Two component transcriptional regulator, winged helix family (Fjoh_3460), Flavobacterium johnsoniae

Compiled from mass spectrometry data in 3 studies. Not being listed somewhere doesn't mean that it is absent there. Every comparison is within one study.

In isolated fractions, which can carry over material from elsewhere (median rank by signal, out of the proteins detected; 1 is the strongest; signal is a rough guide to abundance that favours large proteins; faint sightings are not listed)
- cultured cells, membranes: no. 130 of 1700 (2 studies, 100 to 160)
- cultured cells, outer membrane: no. 220 of 1800 (1 study)
- cultured cells, soluble fraction: no. 260 of 2400 (1 study)